Oryctolagus cuniculus Biliverdin reductase A (BLVRA) [A0A5F9CXN0]

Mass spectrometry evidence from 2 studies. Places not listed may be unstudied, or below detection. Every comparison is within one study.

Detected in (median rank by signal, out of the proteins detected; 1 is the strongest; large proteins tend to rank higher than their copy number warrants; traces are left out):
• heart left ventricle — no. 2300 of 4300 (1 study)

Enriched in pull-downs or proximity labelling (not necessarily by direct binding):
• Oxa1 presequence-DHFR pull-down vs DHFR alone — anti-DHFR immunoprecipitates from rabbit reticulocyte lysate containing in vitro synthesized DHFR — quantified only in Oxa1-DHFR (n=3)
• Su9 presequence-DHFR pull-down vs DHFR alone — anti-DHFR immunoprecipitates from rabbit reticulocyte lysate containing in vitro synthesized DHFR — quantified only in Su9-DHFR (n=3)